Arabidopsis thaliana Protein disulfide isomerase-like 1-6 (PDIL1-6) [Q66GQ3]

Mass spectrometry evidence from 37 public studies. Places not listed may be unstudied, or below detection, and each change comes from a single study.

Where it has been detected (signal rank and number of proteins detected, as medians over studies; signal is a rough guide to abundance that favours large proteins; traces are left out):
  seed; no. 1100 of 4600 (2 studies, 630 to 1500)
  leaf epidermis; no. 1000 of 3700 (1 study)
  dry seed; no. 970 of 2800 (1 study)
  root; no. 1400 of 5700 (6 studies, 700 to 1900)
  leaf epidermis (Arabidopsis thaliana with Fusarium graminearum); no. 1200 of 3600 (1 study)
  cultured cells; no. 1400 of 3500 (3 studies, 1200 to 2800)
  shoot; no. 2000 of 6000 (3 studies, 1100 to 2700)
  cell suspension culture; no. 1900 of 4800 (1 study)
  seedling; no. 2000 of 4500 (14 studies, middle half 1700 to 2400)
  leaf; no. 1800 of 3500 (4 studies, 1300 to 2500)
  whole plant; no. 2400 of 4600 (5 studies, 1700 to 3400)

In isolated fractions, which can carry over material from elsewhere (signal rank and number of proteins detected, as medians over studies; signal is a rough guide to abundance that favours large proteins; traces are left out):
  seed, monosomes; no. 1300 of 6300 (1 study)
  seed, polysomes; no. 1500 of 5300 (1 study)

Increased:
  phosphite vs phosphate-starved, in Arabidopsis thaliana suspension cell cultures: 1.5x (n=4)
  imbibed (48 h) vs after-ripened seeds, monosomal fraction, in seeds of Arabidopsis thaliana accession Cvi-0: 1.9x (n=3)
  Cvi-0 vs Col-0, imbibed seeds, monosomal fraction, in seeds of Arabidopsis thaliana accession Cvi-0 vs seeds of Arabidopsis thaliana accession Col-0: 3.8x (n=3)
  carbon starvation vs control with carbon, in Arabidopsis thaliana Col-0 plants: 1.6x (n=4)
  carbon starvation vs control with carbon, in atg7 knockout, in Arabidopsis thaliana plants: 1.6x (n=4)

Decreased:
  96 h white light vs 0 h (etiolated), in whole seedlings of Arabidopsis thaliana Col-0 grown 3 days in the dark: 1.6x (n=3)